## TM9SF4 – Transmembrane 9 superfamily member in Cavia porcellus

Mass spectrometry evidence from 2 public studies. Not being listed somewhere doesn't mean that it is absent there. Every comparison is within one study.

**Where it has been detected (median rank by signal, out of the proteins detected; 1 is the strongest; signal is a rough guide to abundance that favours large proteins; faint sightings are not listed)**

  sclera [rank 2400 of 6100 (1 study)]
  retina [rank 3100 of 6600 (1 study)]
  choroid [rank 3700 of 6700 (1 study)]

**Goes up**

  left ventricle free wall of guinea pig hearts; aortic constriction plus isoproterenol heart failure vs sham control: 1.4x (n=4)